**Polyamine transport protein PotH (spuG), Pseudomonas aeruginosa**

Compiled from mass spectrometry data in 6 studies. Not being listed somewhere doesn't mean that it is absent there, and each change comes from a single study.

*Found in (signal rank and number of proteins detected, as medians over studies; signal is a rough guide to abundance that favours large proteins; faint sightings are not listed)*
- cultured cells [rank 1700 of 4100 (3 studies, 1500 to 2200)]
- cultured cells (Pseudomonas aeruginosa with Pseudomonas phage WCHPA-P1) [rank 1600 of 3400 (1 study)]
- cultured cells (Pseudomonas aeruginosa with Pseudomonas phage phiKZ) [rank 1700 of 2700 (1 study)]

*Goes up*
- Pseudomonas aeruginosa clinical isolate LESB58 grown in cation-adjusted Mueller-Hinton broth; carbenicillin (4 h) vs untreated 4 h control: 2.5-fold (n=4)
- Pseudomonas aeruginosa UCBPP-PA14 cells in MOPS minimal medium; 24 h carbon starvation (after nitrogen starvation) vs 48 h nitrogen starvation: 1.5-fold (n=4)